ADP-ribosylation factor-like protein 3 (arl-3), Caenorhabditis elegans

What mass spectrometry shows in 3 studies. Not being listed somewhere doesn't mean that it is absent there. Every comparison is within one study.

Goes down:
• whole daf-2(e1370) mutant Caenorhabditis elegans larvae | L3 larvae (exiting dauer) vs dauer larvae | quantified only in dauer (n=3)

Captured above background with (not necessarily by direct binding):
• streptavidin pull-downs of biotinylated proteins from whole Caenorhabditis elegans animals | DAF-16::TurboID pull-down vs control line pull-down, wild-type background | quantified only in DAF-16 wild type (n=3)
• streptavidin pull-downs of biotinylated proteins from whole L4/young adult Caenorhabditis elegans MP3 strain | SUTU-7::TurboID pull-down in maco-1 mutant vs SEC-61.B TurboID control | 2.1-fold (n=3)